Gallus gallus TXNDC11 – Thioredoxin domain-containing protein [E1C358]

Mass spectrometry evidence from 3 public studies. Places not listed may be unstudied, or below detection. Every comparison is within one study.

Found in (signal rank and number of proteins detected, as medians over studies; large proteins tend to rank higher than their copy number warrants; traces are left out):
  DT40 cells; rank 3100 of 6100 (1 study)

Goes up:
  chondrogenic micromass cultures from chicken embryonic limb bud chondroprogenitor cells | day 6 vs day 1 of chondrogenic culture | 1.8× (n=3)

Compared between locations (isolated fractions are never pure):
  Gallus gallus embryo cells | migrasomes (collagen) vs cell body | 3.1× higher (n=3)
  Gallus gallus embryo cells | migrasomes (trypsin) vs cell body | 2.6× higher (n=2)